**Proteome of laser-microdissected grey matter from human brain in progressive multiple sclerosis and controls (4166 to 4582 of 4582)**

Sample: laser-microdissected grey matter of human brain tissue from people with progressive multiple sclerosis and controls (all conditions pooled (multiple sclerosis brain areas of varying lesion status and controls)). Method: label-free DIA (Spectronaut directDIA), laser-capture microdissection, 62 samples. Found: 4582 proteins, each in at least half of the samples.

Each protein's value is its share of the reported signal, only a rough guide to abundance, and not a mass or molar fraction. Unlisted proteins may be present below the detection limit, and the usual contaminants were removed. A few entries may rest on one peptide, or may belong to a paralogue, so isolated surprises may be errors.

4166. BLTP1, Bridge-like lipid transfer protein family member 1 — 11 ppm
4167. PRPF6, Pre-mRNA-processing factor 6 — 10 ppm
4168. WDR81, WD repeat-containing protein 81 — 10 ppm
4169. USP47, Ubiquitin carboxyl-terminal hydrolase 47 — 10 ppm
4170. SF3B5, Splicing factor 3B subunit 5 — 10 ppm
4171. PODXL2, Podocalyxin-like protein 2 — 10 ppm
4172. TUB, Tubby protein homolog — 10 ppm
4173. NECTIN2, Nectin-2 — 10 ppm
4174. ATRN, Attractin — 10 ppm
4175. NAV1, Neuron navigator 1 — 10 ppm
4176. DNAJC12, DnaJ homolog subfamily C member 12 — 10 ppm
4177. DAP, Death-associated protein 1 — 10 ppm
4178. NUP214, Nuclear pore complex protein Nup214 — 10 ppm
4179. ITIH2, Inter-alpha-trypsin inhibitor heavy chain H2 — 10 ppm
4180. COQ7, NADPH-dependent 3-demethoxyubiquinone 3-hydroxylase, mitochondrial — 10 ppm
4181. TCOF1, Treacle protein — 10 ppm
4182. HECTD1, E3 ubiquitin-protein ligase HECTD1 — 10 ppm
4183. PVR, Poliovirus receptor — 10 ppm
4184. SMYD5, Protein-lysine N-trimethyltransferase SMYD5 — 10 ppm
4185. SON, Protein SON — 10 ppm
4186. TRAPPC14, Trafficking protein particle complex subunit 14 — 10 ppm
4187. MYO1E, Unconventional myosin-Ie — 10 ppm
4188. CERS2, Ceramide synthase 2 — 10 ppm
4189. ITPKB, Inositol-trisphosphate 3-kinase B — 10 ppm
4190. ZZEF1, Zinc finger ZZ-type and EF-hand domain-containing protein 1 — 10 ppm
4191. ANKRD24, Ankyrin repeat domain-containing protein 24 — 10 ppm
4192. SGPL1, Sphingosine-1-phosphate lyase 1 — 10 ppm
4193. KIAA0930, Uncharacterized protein KIAA0930 — 10 ppm
4194. GPR89A/GPR89B, Golgi pH regulator A — 10 ppm
4195. IPO11, Importin-11 — 10 ppm
4196. L3HYPDH, Trans-3-hydroxy-L-proline dehydratase — 10 ppm
4197. ITGB4, Integrin beta-4 — 10 ppm
4198. RGMA, Repulsive guidance molecule A — 10 ppm
4199. KALRN, Kalirin — 10 ppm
4200. ITGB2, Integrin beta-2 — 10 ppm
4201. MX1, Interferon-induced GTP-binding protein Mx1 — 10 ppm
4202. PLXND1, Plexin-D1 — 10 ppm
4203. CNTN5, Contactin-5 — 10 ppm
4204. MEGF8, Multiple epidermal growth factor-like domains protein 8 — 10 ppm
4205. CORO6, Coronin-6 — 10 ppm
4206. PGS1, CDP-diacylglycerol--glycerol-3-phosphate 3-phosphatidyltransferase, mitochondrial — 10 ppm
4207. EIF2B2, Translation initiation factor eIF2B subunit beta — 10 ppm
4208. UBE2E2, Ubiquitin-conjugating enzyme E2 E2 — 10 ppm
4209. HCLS1, Hematopoietic lineage cell-specific protein — 10 ppm
4210. JMY, Junction-mediating and -regulatory protein — 10 ppm
4211. NUP155, Nuclear pore complex protein Nup155 — 9.9 ppm
4212. ZSCAN18, Zinc finger and SCAN domain-containing protein 18 — 9.9 ppm
4213. ASPHD1, Aspartate beta-hydroxylase domain-containing protein 1 — 9.9 ppm
4214. WDR18, WD repeat-containing protein 18 — 9.9 ppm
4215. MAPK11, Mitogen-activated protein kinase 11 — 9.9 ppm
4216. COL8A1, Collagen alpha-1(VIII) chain — 9.9 ppm
4217. LXN, Latexin — 9.9 ppm
4218. ENPP4, Bis(5'-adenosyl)-triphosphatase ENPP4 — 9.9 ppm
4219. ADA, Adenosine deaminase — 9.9 ppm
4220. TTC39C, Tetratricopeptide repeat protein 39C — 9.8 ppm
4221. SHF, Src homology 2 domain containing F — 9.8 ppm
4222. MCTP1, Multiple C2 and transmembrane domain-containing protein 1 — 9.8 ppm
4223. DPP9, Dipeptidyl peptidase 9 — 9.8 ppm
4224. NWD2, NACHT and WD repeat domain-containing protein 2 — 9.8 ppm
4225. PDLIM1, PDZ and LIM domain protein 1 — 9.8 ppm
4226. TBC1D5, TBC1 domain family member 5 — 9.7 ppm
4227. MRPL39, Large ribosomal subunit protein mL39 — 9.7 ppm
4228. COMMD4, COMM domain-containing protein 4 — 9.7 ppm
4229. PPP1R12B, Protein phosphatase 1 regulatory subunit 12B — 9.7 ppm
4230. ITIH5, Inter-alpha-trypsin inhibitor heavy chain H5 — 9.7 ppm
4231. MAEA, E3 ubiquitin-protein transferase MAEA — 9.7 ppm
4232. PLPPR2, Phospholipid phosphatase-related protein type 2 — 9.6 ppm
4233. PXK, PX domain-containing protein kinase-like protein — 9.6 ppm
4234. NRP2, Neuropilin-2 — 9.6 ppm
4235. AAMP, Angio-associated migratory cell protein — 9.6 ppm
4236. IP6K1, Inositol hexakisphosphate kinase 1 — 9.6 ppm
4237. MRI1, Methylthioribose-1-phosphate isomerase — 9.6 ppm
4238. PDE4B, 3',5'-cyclic-AMP phosphodiesterase 4B — 9.6 ppm
4239. STX5, Syntaxin-5 — 9.5 ppm
4240. ASNS, Asparagine synthetase [glutamine-hydrolyzing] — 9.5 ppm
4241. TCAF1, TRPM8 channel-associated factor 1 — 9.5 ppm
4242. ABCF2, ATP-binding cassette sub-family F member 2 — 9.5 ppm
4243. PLXDC2, Plexin domain-containing protein 2 — 9.5 ppm
4244. FLRT2, Leucine-rich repeat transmembrane protein FLRT2 — 9.5 ppm
4245. PNCK, Calcium/calmodulin-dependent protein kinase type 1B — 9.5 ppm
4246. ITGAX, Integrin alpha-X — 9.5 ppm
4247. PLAAT3, Phospholipase A and acyltransferase 3 — 9.4 ppm
4248. GOLM1, Golgi membrane protein 1 — 9.4 ppm
4249. S1PR5, Sphingosine 1-phosphate receptor 5 — 9.4 ppm
4250. MRPS31, Small ribosomal subunit protein mS31 — 9.4 ppm
4251. HCCS, Holocytochrome c-type synthase — 9.3 ppm
4252. FGD4, FYVE, RhoGEF and PH domain-containing protein 4 — 9.3 ppm
4253. MMAA, Methylmalonic aciduria type A protein, mitochondrial — 9.3 ppm
4254. NGLY1, Peptide-N(4)-(N-acetyl-beta-glucosaminyl)asparagine amidase — 9.3 ppm
4255. CRABP1, Cellular retinoic acid-binding protein 1 — 9.3 ppm
4256. ICA1L, Islet cell autoantigen 1-like protein — 9.3 ppm
4257. CD109, CD109 antigen — 9.3 ppm
4258. RBM25, RNA-binding protein 25 — 9.3 ppm
4259. NEK7, Serine/threonine-protein kinase Nek7 — 9.2 ppm
4260. ATG13, Autophagy-related protein 13 — 9.2 ppm
4261. MRPS26, Small ribosomal subunit protein mS26 — 9.2 ppm
4262. TBC1D1, TBC1 domain family member 1 — 9.2 ppm
4263. ALDH16A1, Aldehyde dehydrogenase family 16 member A1 — 9.2 ppm
4264. AGPS, Alkyldihydroxyacetonephosphate synthase, peroxisomal — 9.1 ppm
4265. NAT14, Probable N-acetyltransferase 14 — 9.1 ppm
4266. ANKRD28, Serine/threonine-protein phosphatase 6 regulatory ankyrin repeat subunit A — 9.1 ppm
4267. PPBP, Platelet basic protein — 9.1 ppm
4268. CERT1, Ceramide transfer protein — 9 ppm
4269. CDK16, Cyclin-dependent kinase 16 — 9 ppm
4270. HOOK1, Protein Hook homolog 1 — 8.9 ppm
4271. CTIF, CBP80/20-dependent translation initiation factor — 8.9 ppm
4272. GOLGA2, Golgin subfamily A member 2 — 8.9 ppm
4273. PHLDB1, Pleckstrin homology-like domain family B member 1 — 8.9 ppm
4274. IGHV3-7, Immunoglobulin heavy variable 3-7 — 8.9 ppm
4275. SPOCK2, Testican-2 — 8.9 ppm
4276. PALS1, Protein PALS1 — 8.8 ppm
4277. PABPC1L2A, Polyadenylate-binding protein 1-like 2 — 8.8 ppm
4278. NAA30, N-alpha-acetyltransferase 30 — 8.8 ppm
4279. CSRP2, Cysteine and glycine-rich protein 2 — 8.8 ppm
4280. AOC3, Amine oxidase [copper-containing] 3 — 8.8 ppm
4281. IGHV3-73, Immunoglobulin heavy variable 3-73 — 8.8 ppm
4282. SEH1L, Nucleoporin SEH1 — 8.8 ppm
4283. ACBD6, Acyl-CoA-binding domain-containing protein 6 — 8.8 ppm
4284. KCNC3, Voltage-gated potassium channel KCNC3 — 8.7 ppm
4285. FOLH1, Glutamate carboxypeptidase 2 — 8.7 ppm
4286. TH, Tyrosine 3-monooxygenase — 8.7 ppm
4287. FEN1, Flap endonuclease 1 — 8.7 ppm
4288. CPNE9, Copine-9 — 8.7 ppm
4289. SRPRA, Signal recognition particle receptor subunit alpha — 8.7 ppm
4290. BNIP3L, BCL2/adenovirus E1B 19 kDa protein-interacting protein 3-like — 8.7 ppm
4291. LPCAT2, Lysophosphatidylcholine acyltransferase 2 — 8.7 ppm
4292. RHBDD2, Rhomboid domain-containing protein 2 — 8.6 ppm
4293. SDHC, Succinate dehydrogenase cytochrome b560 subunit, mitochondrial — 8.6 ppm
4294. SERAC1, Protein SERAC1 — 8.6 ppm
4295. DCN, Decorin — 8.6 ppm
4296. NTMT1, N-terminal Xaa-Pro-Lys N-methyltransferase 1 — 8.5 ppm
4297. GCN1, Stalled ribosome sensor GCN1 — 8.5 ppm
4298. TMEM14C, Transmembrane protein 14C — 8.5 ppm
4299. ZNRF2, E3 ubiquitin-protein ligase ZNRF2 — 8.5 ppm
4300. COL14A1, Collagen alpha-1(XIV) chain — 8.5 ppm
4301. POF1B, Protein POF1B — 8.5 ppm
4302. CMIP, C-Maf-inducing protein — 8.5 ppm
4303. MAP4K3, Mitogen-activated protein kinase kinase kinase kinase 3 — 8.5 ppm
4304. ENTPD3, Ectonucleoside triphosphate diphosphohydrolase 3 — 8.5 ppm
4305. PTRH2, Peptidyl-tRNA hydrolase 2, mitochondrial — 8.4 ppm
4306. MTFP1, Mitochondrial fission process protein 1 — 8.4 ppm
4307. ATE1, Arginyl-tRNA--protein transferase 1 — 8.4 ppm
4308. DCC, Netrin receptor DCC — 8.4 ppm
4309. ZER1, Protein zer-1 homolog — 8.4 ppm
4310. GRIP1, Glutamate receptor-interacting protein 1 — 8.4 ppm
4311. SEC61A2, Protein transport protein Sec61 subunit alpha isoform 2 — 8.4 ppm
4312. DDHD1, Phospholipase DDHD1 — 8.4 ppm
4313. GPCPD1, Glycerophosphocholine phosphodiesterase GPCPD1 — 8.3 ppm
4314. AKT1S1, Proline-rich AKT1 substrate 1 — 8.3 ppm
4315. CNNM1, Metal transporter CNNM1 — 8.3 ppm
4316. TAOK3, Serine/threonine-protein kinase TAO3 — 8.3 ppm
4317. HDAC6, Protein deacetylase HDAC6 — 8.3 ppm
4318. PIK3CA, Phosphatidylinositol 4,5-bisphosphate 3-kinase catalytic subunit alpha isoform — 8.2 ppm
4319. VASP, Vasodilator-stimulated phosphoprotein — 8.2 ppm
4320. HMGN5, High mobility group nucleosome-binding domain-containing protein 5 — 8.2 ppm
4321. IFIT3, Interferon-induced protein with tetratricopeptide repeats 3 — 8.1 ppm
4322. SYNPO2, Synaptopodin-2 — 8.1 ppm
4323. FBN1, Fibrillin-1 — 8.1 ppm
4324. CHRM3, Muscarinic acetylcholine receptor M3 — 8.1 ppm
4325. C6orf136, Uncharacterized protein C6orf136 — 8.1 ppm
4326. PALLD, Palladin — 8 ppm
4327. RUFY1, RUN and FYVE domain-containing protein 1 — 8 ppm
4328. IVL, Involucrin — 8 ppm
4329. UPF3B, Regulator of nonsense transcripts 3B — 8 ppm
4330. FNTB, Protein farnesyltransferase subunit beta — 8 ppm
4331. HSCB, Iron-sulfur cluster co-chaperone protein HscB — 8 ppm
4332. SEL1L, Protein sel-1 homolog 1 — 8 ppm
4333. RAB40C, Ras-related protein Rab-40C — 8 ppm
4334. IFI16, Gamma-interferon-inducible protein 16 — 8 ppm
4335. PSMB9, Proteasome subunit beta type-9 — 7.9 ppm
4336. ATXN2, Ataxin-2 — 7.9 ppm
4337. CFDP1, Craniofacial development protein 1 — 7.9 ppm
4338. ZPR1, Zinc finger protein ZPR1 — 7.9 ppm
4339. USP24, Ubiquitin carboxyl-terminal hydrolase 24 — 7.9 ppm
4340. SMC3, Structural maintenance of chromosomes protein 3 — 7.9 ppm
4341. TSPAN15, Tetraspanin-15 — 7.9 ppm
4342. TRAPPC11, Trafficking protein particle complex subunit 11 — 7.9 ppm
4343. GFM2, Ribosome-releasing factor 2, mitochondrial — 7.9 ppm
4344. SSTR2, Somatostatin receptor type 2 — 7.9 ppm
4345. TIMMDC1, Complex I assembly factor TIMMDC1, mitochondrial — 7.9 ppm
4346. MYBBP1A, Myb-binding protein 1A — 7.8 ppm
4347. A1BG, Alpha-1B-glycoprotein — 7.8 ppm
4348. MCF2L, Guanine nucleotide exchange factor DBS — 7.8 ppm
4349. JAKMIP1, Janus kinase and microtubule-interacting protein 1 — 7.8 ppm
4350. GPC5, Glypican-5 — 7.8 ppm
4351. THEMIS, Protein THEMIS — 7.8 ppm
4352. GIGYF2, GRB10-interacting GYF protein 2 — 7.8 ppm
4353. CYGB, Cytoglobin — 7.8 ppm
4354. SORCS2, VPS10 domain-containing receptor SorCS2 — 7.7 ppm
4355. OSBPL3, Oxysterol-binding protein-related protein 3 — 7.7 ppm
4356. C17orf75, Protein Njmu-R1 — 7.7 ppm
4357. TMEM233, Transmembrane protein 233 — 7.7 ppm
4358. GRAMD4, GRAM domain-containing protein 4 — 7.7 ppm
4359. RCC1, Regulator of chromosome condensation — 7.7 ppm
4360. UBAC1, Ubiquitin-associated domain-containing protein 1 — 7.6 ppm
4361. ADAM9, Disintegrin and metalloproteinase domain-containing protein 9 — 7.6 ppm
4362. MRPL38, Large ribosomal subunit protein mL38 — 7.6 ppm
4363. HHATL, Protein-cysteine N-palmitoyltransferase HHAT-like protein — 7.6 ppm
4364. ARPP21, cAMP-regulated phosphoprotein 21 — 7.5 ppm
4365. USP25, Ubiquitin carboxyl-terminal hydrolase 25 — 7.5 ppm
4366. TRUB1, Pseudouridylate synthase TRUB1 — 7.5 ppm
4367. GLMN, Glomulin — 7.5 ppm
4368. DOCK10, Dedicator of cytokinesis protein 10 — 7.5 ppm
4369. TCF25, Ribosome quality control complex subunit TCF25 — 7.5 ppm
4370. SLC38A3, Sodium-coupled neutral amino acid transporter 3 — 7.5 ppm
4371. LSS, Lanosterol synthase — 7.5 ppm
4372. C2orf72, Uncharacterized protein C2orf72 — 7.5 ppm
4373. NUDCD1, NudC domain-containing protein 1 — 7.4 ppm
4374. GBF1, Golgi-specific brefeldin A-resistance guanine nucleotide exchange factor 1 — 7.4 ppm
4375. TNS2, Tensin-2 — 7.4 ppm
4376. TEX2, Testis-expressed protein 2 — 7.3 ppm
4377. DNAJC13, DnaJ homolog subfamily C member 13 — 7.3 ppm
4378. XKR4, XK-related protein 4 — 7.3 ppm
4379. PYCARD, Apoptosis-associated speck-like protein containing a CARD — 7.3 ppm
4380. RPRD1A, Regulation of nuclear pre-mRNA domain-containing protein 1A — 7.3 ppm
4381. INPP5J, Phosphatidylinositol 4,5-bisphosphate 5-phosphatase A — 7.2 ppm
4382. COMMD5, COMM domain-containing protein 5 — 7.2 ppm
4383. PKIA, cAMP-dependent protein kinase inhibitor alpha — 7.2 ppm
4384. TBC1D10A, TBC1 domain family member 10A — 7.2 ppm
4385. TAB1, TGF-beta-activated kinase 1 and MAP3K7-binding protein 1 — 7.1 ppm
4386. ACAP2, Arf-GAP with coiled-coil, ANK repeat and PH domain-containing protein 2 — 7.1 ppm
4387. TBC1D4, TBC1 domain family member 4 — 7.1 ppm
4388. GRID1, Glutamate receptor ionotropic, delta-1 — 7.1 ppm
4389. PDLIM7, PDZ and LIM domain protein 7 — 7.1 ppm
4390. IMPACT, Protein IMPACT — 7.1 ppm
4391. SLC25A44, Solute carrier family 25 member 44 — 7 ppm
4392. SUN1, SUN domain-containing protein 1 — 7 ppm
4393. GMPR, GMP reductase 1 — 7 ppm
4394. SLC4A3, Anion exchange protein 3 — 7 ppm
4395. SH3BP5L, SH3 domain-binding protein 5-like — 7 ppm
4396. POLDIP3, Polymerase delta-interacting protein 3 — 7 ppm
4397. SLC4A8, Electroneutral sodium bicarbonate exchanger 1 — 7 ppm
4398. HM13, Signal peptide peptidase — 7 ppm
4399. SFN, 14-3-3 protein sigma — 7 ppm
4400. SRXN1, Sulfiredoxin-1 — 6.9 ppm
4401. YOD1, Ubiquitin thioesterase OTU1 — 6.9 ppm
4402. TTBK1, Tau-tubulin kinase 1 — 6.9 ppm
4403. TECPR2, Tectonin beta-propeller repeat-containing protein 2 — 6.9 ppm
4404. VWF, von Willebrand factor — 6.8 ppm
4405. ADPGK, ADP-dependent glucokinase — 6.8 ppm
4406. FNDC3A, Fibronectin type-III domain-containing protein 3A — 6.8 ppm
4407. PLCH2, 1-phosphatidylinositol 4,5-bisphosphate phosphodiesterase eta-2 — 6.8 ppm
4408. EXD2, Exonuclease 3'-5' domain-containing protein 2 — 6.8 ppm
4409. GNA12, Guanine nucleotide-binding protein subunit alpha-12 — 6.8 ppm
4410. MRM3, rRNA methyltransferase 3, mitochondrial — 6.8 ppm
4411. SPATS2L, SPATS2-like protein — 6.8 ppm
4412. ADCY8, Adenylate cyclase type 8 — 6.8 ppm
4413. PCNA, Proliferating cell nuclear antigen — 6.7 ppm
4414. OTUD7A, OTU domain-containing protein 7A — 6.7 ppm
4415. PPIP5K1, Inositol hexakisphosphate and diphosphoinositol-pentakisphosphate kinase 1 — 6.7 ppm
4416. TMEM63C, Osmosensitive cation channel TMEM63C — 6.7 ppm
4417. PPP6R1, Serine/threonine-protein phosphatase 6 regulatory subunit 1 — 6.7 ppm
4418. CAVIN3, Caveolae-associated protein 3 — 6.6 ppm
4419. ADGRG1, Adhesion G-protein coupled receptor G1 — 6.6 ppm
4420. FAM120B, Constitutive coactivator of peroxisome proliferator-activated receptor gamma — 6.6 ppm
4421. TCEA1, Transcription elongation factor A protein 1 — 6.6 ppm
4422. PDS5B, Sister chromatid cohesion protein PDS5 homolog B — 6.6 ppm
4423. VPS41, Vacuolar protein sorting-associated protein 41 homolog — 6.6 ppm
4424. TIAM1, Rho guanine nucleotide exchange factor TIAM1 — 6.6 ppm
4425. AGTPBP1, Cytosolic carboxypeptidase 1 — 6.6 ppm
4426. NCBP1, Nuclear cap-binding protein subunit 1 — 6.5 ppm
4427. EPB42, Protein 4.2 — 6.5 ppm
4428. IKBKG, NF-kappa-B essential modulator — 6.5 ppm
4429. PCDH8, Protocadherin-8 — 6.5 ppm
4430. AKAP8L, A-kinase anchor protein 8-like — 6.4 ppm
4431. PRMT8, Protein arginine N-methyltransferase 8 — 6.4 ppm
4432. VPS9D1, VPS9 domain-containing protein 1 — 6.4 ppm
4433. DHRS1, Dehydrogenase/reductase SDR family member 1 — 6.4 ppm
4434. FBXO44, F-box only protein 44 — 6.3 ppm
4435. MT1F, Metallothionein-1F — 6.3 ppm
4436. FBXO22, F-box only protein 22 — 6.3 ppm
4437. PIGR, Polymeric immunoglobulin receptor — 6.3 ppm
4438. TBL2, Transducin beta-like protein 2 — 6.2 ppm
4439. PLCB3, 1-phosphatidylinositol 4,5-bisphosphate phosphodiesterase beta-3 — 6.2 ppm
4440. SNRPC, U1 small nuclear ribonucleoprotein C — 6.2 ppm
4441. MEMO1, Protein MEMO1 — 6.2 ppm
4442. SART1, U4/U6.U5 tri-snRNP-associated protein 1 — 6.1 ppm
4443. ANO6, Anoctamin-6 — 6.1 ppm
4444. VTN, Vitronectin — 6.1 ppm
4445. IGF2R, Cation-independent mannose-6-phosphate receptor — 6.1 ppm
4446. IGSF1, Immunoglobulin superfamily member 1 — 6.1 ppm
4447. TNXB, Tenascin-X — 6.1 ppm
4448. METAP1, Methionine aminopeptidase 1 — 6 ppm
4449. PAK5, Serine/threonine-protein kinase PAK 5 — 6 ppm
4450. TMTC3, Protein O-mannosyl-transferase TMTC3 — 6 ppm
4451. FAM168A, Protein FAM168A — 6 ppm
4452. SLC22A17, Solute carrier family 22 member 17 — 6 ppm
4453. ANO3, Anoctamin-3 — 5.9 ppm
4454. BTBD17, BTB/POZ domain-containing protein 17 — 5.9 ppm
4455. DPCD, Protein DPCD — 5.9 ppm
4456. RELA, Transcription factor p65 — 5.9 ppm
4457. PLTP, Phospholipid transfer protein — 5.9 ppm
4458. FABP6, Gastrotropin — 5.8 ppm
4459. PJA2, E3 ubiquitin-protein ligase Praja-2 — 5.8 ppm
4460. MRPL47, Large ribosomal subunit protein uL29m — 5.8 ppm
4461. PAG1, Phosphoprotein associated with glycosphingolipid-enriched microdomains 1 — 5.8 ppm
4462. MRPS2, Small ribosomal subunit protein uS2m — 5.8 ppm
4463. MLIP, Muscular LMNA-interacting protein — 5.8 ppm
4464. TKT — 5.7 ppm
4465. CDKN1B, Cyclin-dependent kinase inhibitor 1B — 5.7 ppm
4466. GSG1L, Germ cell-specific gene 1-like protein — 5.6 ppm
4467. PARP4, Protein mono-ADP-ribosyltransferase PARP4 — 5.6 ppm
4468. LRP1B, Low-density lipoprotein receptor-related protein 1B — 5.6 ppm
4469. ARNT2, Aryl hydrocarbon receptor nuclear translocator 2 — 5.6 ppm
4470. PTPN1, Tyrosine-protein phosphatase non-receptor type 1 — 5.6 ppm
4471. IRAG1, Inositol 1,4,5-triphosphate receptor associated 1 — 5.5 ppm
4472. FBXL20, F-box/LRR-repeat protein 20 — 5.5 ppm
4473. AMBP, Protein AMBP — 5.5 ppm
4474. WFDC12, WAP four-disulfide core domain protein 12 — 5.5 ppm
4475. THOC2, THO complex subunit 2 — 5.5 ppm
4476. CTSG, Cathepsin G — 5.5 ppm
4477. PRPF3, U4/U6 small nuclear ribonucleoprotein Prp3 — 5.4 ppm
4478. SLC39A12, Zinc transporter ZIP12 — 5.4 ppm
4479. PNMA2, Paraneoplastic antigen Ma2 — 5.4 ppm
4480. SMC1A, Structural maintenance of chromosomes protein 1A — 5.4 ppm
4481. PPTC7, Protein phosphatase PTC7 homolog — 5.4 ppm
4482. AHSG, Alpha-2-HS-glycoprotein — 5.4 ppm
4483. KCMF1, E3 ubiquitin-protein ligase KCMF1 — 5.4 ppm
4484. HRG, Histidine-rich glycoprotein — 5.3 ppm
4485. CST4, Cystatin-S — 5.3 ppm
4486. EPHX4, Epoxide hydrolase 4 — 5.3 ppm
4487. RASGRP2, RAS guanyl-releasing protein 2 — 5.3 ppm
4488. ARHGAP12, Rho GTPase-activating protein 12 — 5.3 ppm
4489. RBM26, RNA-binding protein 26 — 5.3 ppm
4490. STON2, Stonin-2 — 5.3 ppm
4491. GPRIN3, G protein-regulated inducer of neurite outgrowth 3 — 5.2 ppm
4492. SEC11C, Signal peptidase complex catalytic subunit SEC11C — 5.2 ppm
4493. ILKAP, Integrin-linked kinase-associated serine/threonine phosphatase 2C — 5.2 ppm
4494. RRM1, Ribonucleoside-diphosphate reductase large subunit — 5.1 ppm
4495. TGFB1I1, Transforming growth factor beta-1-induced transcript 1 protein — 5.1 ppm
4496. IFIT5, Interferon-induced protein with tetratricopeptide repeats 5 — 5.1 ppm
4497. KANK2, KN motif and ankyrin repeat domain-containing protein 2 — 5 ppm
4498. STX18, Syntaxin-18 — 5 ppm
4499. CFAP410, Cilia- and flagella-associated protein 410 — 5 ppm
4500. DYNLT1, Dynein light chain Tctex-type 1 — 5 ppm
4501. PRB1, Proline rich protein BstNI subfamily 1 — 5 ppm
4502. DCX, Neuronal migration protein doublecortin — 5 ppm
4503. UNC5A, Netrin receptor UNC5A — 4.9 ppm
4504. TBR1, T-box brain protein 1 — 4.9 ppm
4505. IGKV1-6, Immunoglobulin kappa variable 1-6 — 4.9 ppm
4506. TENM4, Teneurin-4 — 4.9 ppm
4507. PDE10A, cAMP and cAMP-inhibited cGMP 3',5'-cyclic phosphodiesterase 10A — 4.9 ppm
4508. DOCK1, Dedicator of cytokinesis protein 1 — 4.8 ppm
4509. ITGA1, Integrin alpha-1 — 4.8 ppm
4510. EPB41L4B, Band 4.1-like protein 4B — 4.7 ppm
4511. EPB41L5, Band 4.1-like protein 5 — 4.7 ppm
4512. APC, Adenomatous polyposis coli protein — 4.7 ppm
4513. BAIAP3, BAI1-associated protein 3 — 4.7 ppm
4514. PKN1, Serine/threonine-protein kinase N1 — 4.6 ppm
4515. RBKS, Ribokinase — 4.6 ppm
4516. SARDH, Sarcosine dehydrogenase, mitochondrial — 4.6 ppm
4517. IRF2BPL, Probable E3 ubiquitin-protein ligase IRF2BPL — 4.6 ppm
4518. CTNNBIP1, Beta-catenin-interacting protein 1 — 4.5 ppm
4519. SNW1, SNW domain-containing protein 1 — 4.5 ppm
4520. EPB41, Protein 4.1 — 4.5 ppm
4521. CARTPT, Cocaine- and amphetamine-regulated transcript protein — 4.4 ppm
4522. PANX1, Pannexin-1 — 4.4 ppm
4523. CLMN, Calmin — 4.4 ppm
4524. SGSM2, Small G protein signaling modulator 2 — 4.4 ppm
4525. RPS29, Small ribosomal subunit protein uS14 — 4.3 ppm
4526. SDC2, Syndecan-2 — 4.3 ppm
4527. MYRIP, Rab effector MyRIP — 4.2 ppm
4528. STRBP, Spermatid perinuclear RNA-binding protein — 4.2 ppm
4529. CLCN7, H(+)/Cl(-) exchange transporter 7 — 4.2 ppm
4530. VPS26C, Vacuolar protein sorting-associated protein 26C — 4.2 ppm
4531. CDK9, Cyclin-dependent kinase 9 — 4.2 ppm
4532. FNBP1L, Formin-binding protein 1-like — 4.1 ppm
4533. DHX36, ATP-dependent DNA/RNA helicase DHX36 — 4.1 ppm
4534. SLC25A42, Mitochondrial coenzyme A transporter SLC25A42 — 4.1 ppm
4535. TMEM121B, Transmembrane protein 121B — 4 ppm
4536. CCSAP, Centriole, cilia and spindle-associated protein — 4 ppm
4537. AJAP1, Adherens junction-associated protein 1 — 4 ppm
4538. TTC38, Tetratricopeptide repeat protein 38 — 3.9 ppm
4539. PTER, N-acetyltaurine hydrolase — 3.9 ppm
4540. PTPRR, Receptor-type tyrosine-protein phosphatase R — 3.8 ppm
4541. DGKH, Diacylglycerol kinase eta — 3.7 ppm
4542. CLSTN3, Calsyntenin-3 — 3.7 ppm
4543. OGN, Mimecan — 3.7 ppm
4544. ADHFE1, Hydroxyacid-oxoacid transhydrogenase, mitochondrial — 3.7 ppm
4545. SNX7, Sorting nexin-7 — 3.7 ppm
4546. LARP6, La-related protein 6 — 3.7 ppm
4547. SAA2-SAA4, SAA2-SAA4 readthrough — 3.7 ppm
4548. DNAJC10, DnaJ homolog subfamily C member 10 — 3.6 ppm
4549. NSUN2, RNA cytosine C(5)-methyltransferase NSUN2 — 3.5 ppm
4550. MMGT1, ER membrane protein complex subunit 5 — 3.5 ppm
4551. AGA, N(4)-(beta-N-acetylglucosaminyl)-L-asparaginase — 3.5 ppm
4552. CPM, Carboxypeptidase M — 3.5 ppm
4553. EMILIN1, EMILIN-1 — 3.4 ppm
4554. VPS37B, Vacuolar protein sorting-associated protein 37B — 3.4 ppm
4555. RINT1, RAD50-interacting protein 1 — 3.3 ppm
4556. PLBD1, Phospholipase B-like 1 — 3.3 ppm
4557. TMEFF2, Tomoregulin-2 — 3.3 ppm
4558. APIP, Methylthioribulose-1-phosphate dehydratase — 3 ppm
4559. CD163, Scavenger receptor cysteine-rich type 1 protein M130 — 3 ppm
4560. CPA4, Carboxypeptidase A4 — 2.9 ppm
4561. PPP4R4, Serine/threonine-protein phosphatase 4 regulatory subunit 4 — 2.9 ppm
4562. ARHGEF17, Rho guanine nucleotide exchange factor 17 — 2.9 ppm
4563. SHISA9, Protein shisa-9 — 2.8 ppm
4564. IGF1R, Insulin-like growth factor 1 receptor — 2.8 ppm
4565. THYN1, Thymocyte nuclear protein 1 — 2.8 ppm
4566. CRACD, Capping protein-inhibiting regulator of actin dynamics — 2.7 ppm
4567. BORCS6, BLOC-1-related complex subunit 6 — 2.7 ppm
4568. GPT, Alanine aminotransferase 1 — 2.6 ppm
4569. CA5B, Carbonic anhydrase 5B, mitochondrial — 2.5 ppm
4570. HSD11B1, 11-beta-hydroxysteroid dehydrogenase 1 — 2.4 ppm
4571. HTATSF1, 17S U2 SnRNP complex component HTATSF1 — 2.3 ppm
4572. CRPPA, D-ribitol-5-phosphate cytidylyltransferase — 2.3 ppm
4573. NPNT, Nephronectin — 2.3 ppm
4574. AKAP8, A-kinase anchor protein 8 — 2.3 ppm
4575. UGT8, 2-hydroxyacylsphingosine 1-beta-galactosyltransferase — 2.2 ppm
4576. KCNJ4, Inward rectifier potassium channel 4 — 2.1 ppm
4577. AGO3, Protein argonaute-3 — 1.8 ppm
4578. H6PD, GDH/6PGL endoplasmic bifunctional protein — 1.5 ppm
4579. ACAP3, Arf-GAP with coiled-coil, ANK repeat and PH domain-containing protein 3 — 0.95 ppm
4580. DDX24, ATP-dependent RNA helicase DDX24 — 0.89 ppm
4581. SERPIND1, Heparin cofactor 2 — 0.88 ppm
4582. DOCK11, Dedicator of cytokinesis protein 11 — 0.76 ppm